4F5 domain-containing protein (SERF2) in Cavia porcellus

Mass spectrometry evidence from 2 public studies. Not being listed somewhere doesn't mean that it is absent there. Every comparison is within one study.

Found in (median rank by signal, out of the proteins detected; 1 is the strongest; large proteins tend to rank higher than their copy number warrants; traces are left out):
• choroid — no. 3700 of 6700 (1 study)
• retina — no. 3800 of 6600 (1 study)
• sclera — no. 4100 of 6100 (1 study)

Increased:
• left ventricle free wall of guinea pig hearts; aortic constriction plus isoproterenol heart failure vs sham control: 1.3-fold (n=4)